# UTP22 (U3 small nucleolar RNA-associated protein 22) in Saccharomyces cerevisiae [P53254]

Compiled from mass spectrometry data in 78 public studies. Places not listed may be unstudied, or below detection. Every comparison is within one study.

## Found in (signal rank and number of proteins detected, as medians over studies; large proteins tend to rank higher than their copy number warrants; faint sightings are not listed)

  cultured cells; #930 of 3300 (67 studies, middle half 640 to 1200)
  colonies; #1500 of 2500 (1 study)
  meiotic cells; #1800 of 2600 (1 study)

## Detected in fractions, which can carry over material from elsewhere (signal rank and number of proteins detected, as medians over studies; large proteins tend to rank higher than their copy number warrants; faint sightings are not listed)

  cultured cells, chromatin; #78 of 4300 (2 studies, 76 to 79)
  cultured cells, crude membranes; #87 of 3500 (1 study)
  cultured cells, pellet fraction (high molecular weight complexes); #77 of 830 (1 study)
  cultured cells, nucleus; #200 of 3400 (1 study)
  cultured cells, ribosomes; #230 of 1900 (1 study)
  cultured cells, carbonate-washed membranes; #330 of 2900 (1 study)
  cultured cells, 78,000 g pellet; #340 of 2800 (1 study)
  cultured cells, 24,000 g pellet; #400 of 3400 (1 study)
  cultured cells, insoluble fraction; #440 of 3000 (2 studies, 390 to 500)
  cultured cells, 12,000 g pellet; #580 of 3600 (1 study)
  cultured cells, 6,000 g pellet; #870 of 4000 (1 study)
  cultured cells, soluble fraction; #750 of 2700 (1 study)
  cultured cells, 1,000 g pellet; #1100 of 3900 (1 study)

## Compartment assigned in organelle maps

  nucleus; yeast cells

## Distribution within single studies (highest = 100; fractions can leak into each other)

  fractions of cultured cells: crude membranes 100, whole 53, ER membranes, Rtn1 immunoisolation 52, carbonate-washed membranes 49
  fractions of cultured cells: 78,000 g pellet 100, 24,000 g pellet 98, 12,000 g pellet 72, 6,000 g pellet 55, down to cytosol 21

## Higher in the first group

  Saccharomyces cerevisiae cells; 2 h recovery vs YPE growth, wild type: 1.7× (n=3)

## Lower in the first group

  wild-type Saccharomyces cerevisiae cells grown in SCD medium; tunicamycin (4 h) vs untreated: 1.5× (n=4)
  chromatin fraction of alpha-factor G1-arrested Saccharomyces cerevisiae cells; Zeocin vs untreated, in wild-type cells: 2× (n=3)
  Saccharomyces cerevisiae cells; 42 °C for 60 min vs 25 °C, Hsf1-depleted Msn2/4-deleted cells: 2.3× (n=3)
  Saccharomyces cerevisiae cells; Hsf1 depletion with Msn2/Msn4 deletion vs wild type, at 42 °C for 60 min: 2.8× (n=3)
  Saccharomyces cerevisiae anchor-away strain cells; 42 °C for 30 min vs 25 °C, Hsf1-depleted Msn2/4-deleted cells: 1.7× (n=3)
  clarified lysate of Saccharomyces cerevisiae BY4742 cells from log-phase culture; desiccated and rehydrated soluble fraction vs total lysate: 1.6× (n=3)
  Saccharomyces cerevisiae cells; ethanol vs glucose as carbon source, wild type: 1.5× (n=4)

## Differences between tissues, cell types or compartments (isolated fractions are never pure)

  high-speed sedimentation fractions of cross-linked lysate of Saccharomyces cerevisiae cells expressing Myc-tagged Tpk3; pellet vs supernatant fraction, unstressed: 40× higher (n=3)
  Saccharomyces cerevisiae cells expressing Elo3 bait grown in SCD complete medium; Elo3-isolated ER membranes vs whole cell lysate: 1.9× lower (n=3)
  Saccharomyces cerevisiae cells expressing Rtn1 bait grown in SCD complete medium; Rtn1-isolated ER membranes vs whole cell lysate: 2× lower (n=3)

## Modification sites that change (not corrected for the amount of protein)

  S10 phosphorylation (P53254): W303 Saccharomyces cerevisiae cells synchronized in G1 with alpha factor and released; nocodazole mitotic arrest (90 min) vs early S-phase (30 min) after release from G1: 1.4× lower (n=3)
  S10 phosphorylation (P53254): Saccharomyces cerevisiae cells grown in SD medium; PKA inhibitor vs untreated, in exponential growth: 3× lower (n=3)
  S10 phosphorylation (P53254): Saccharomyces cerevisiae cells grown in SD medium; heat shock vs exponential growth, both untreated: 2.3× lower (n=3)
  S10 phosphorylation (P53254): Saccharomyces cerevisiae BY4741 cells; starvation vs exponential growth: 2.1× higher (n=2)
  S42 phosphorylation (P53254): Saccharomyces cerevisiae wild-type cells grown in synthetic dextrose complete medium; nitrogen starvation vs exponential growth, wild type: 1.9× lower (n=6)
  S58 phosphorylation (P53254): Saccharomyces cerevisiae BY4741 cells; starvation vs exponential growth: 2.5× lower (n=2)